**Metabolites identified in Arabidopsis thaliana wild-type leaves at 0 h after wounding by positive-mode LC-MS/MS**

Leaves of wild-type Arabidopsis thaliana were sampled at the start of a wounding time course, before any damage response could develop. The experiment compares wild type with a mutant in sulfotransferase ST2a, an enzyme that sulfates hydroxylated jasmonates and so helps switch off jasmonate signalling after wounding. Extracts were separated by C18 reverse-phase chromatography and analysed by positive-mode tandem mass spectrometry, and compounds were named by matching fragment spectra to libraries.

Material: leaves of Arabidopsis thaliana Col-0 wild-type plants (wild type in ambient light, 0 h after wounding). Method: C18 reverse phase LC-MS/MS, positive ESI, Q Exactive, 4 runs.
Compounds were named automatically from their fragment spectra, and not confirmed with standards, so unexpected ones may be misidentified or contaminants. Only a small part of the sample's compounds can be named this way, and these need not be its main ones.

| name | runs found in |
| --- | --- |
| Arginine | 4/4 |
| Citrulline | 4/4 |
| Coumaroylagmatine | 4/4 |
| Glucoraphanin | 4/4 |
| Indolylmethyl glucosinolate | 4/4 |
| Loliolide | 4/4 |
| N-Acetylglutamic acid | 4/4 |
| S-Adenosylmethionine | 4/4 |
| Sinapic acid | 4/4 |
| Sinapoyl malate | 4/4 |
| Spermidine | 4/4 |
| Tryptophan | 4/4 |
| Tyrosine | 4/4 |
| Glutamic acid | 3/4 |
| N-Acetyltryptophan | 3/4 |
| N6,N6,N6-Trimethyllysine | 3/4 |
| Pantothenic acid | 3/4 |
| Phosphocholine | 3/4 |
| Histidine | 2/4 |
| Indole-3-carboxylic acid | 2/4 |

Characteristic Brassicaceae defence compounds appear, including the aliphatic glucosinolate glucoraphanin and an indolic glucosinolate. Sinapoyl malate, the main UV-protective phenylpropanoid ester of Arabidopsis leaves, and its precursor sinapic acid were also matched.